# PLAT Tissue-type plasminogen activator in Bos taurus

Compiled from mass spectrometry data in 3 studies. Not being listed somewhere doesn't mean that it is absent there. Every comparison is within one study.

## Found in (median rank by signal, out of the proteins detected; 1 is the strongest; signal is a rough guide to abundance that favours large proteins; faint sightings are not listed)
- embryo [rank 690 of 1700 (1 study)]
- cumulus cells [rank 820 of 2100 (1 study)]

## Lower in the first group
- conventional differentiation medium vs undifferentiated myoblasts in myoblast medium — primary bovine myoblast lines derived from skeletal muscle and expanded in culture — 1.6-fold (n=2)